## Rhizobium favelukesii Methylmalonate-semialdehyde dehydrogenase (LPU83_0871)

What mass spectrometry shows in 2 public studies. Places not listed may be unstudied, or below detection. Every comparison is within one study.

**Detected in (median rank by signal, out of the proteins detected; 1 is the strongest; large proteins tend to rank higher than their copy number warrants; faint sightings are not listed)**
- cultured cells	#130 of 3300 (1 study)

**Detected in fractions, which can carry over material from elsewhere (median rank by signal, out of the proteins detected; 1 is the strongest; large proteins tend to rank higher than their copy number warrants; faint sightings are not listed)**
- cultured cells, culture medium	#240 of 1000 (1 study)
- cultured cells, cytosol	#420 of 1800 (1 study)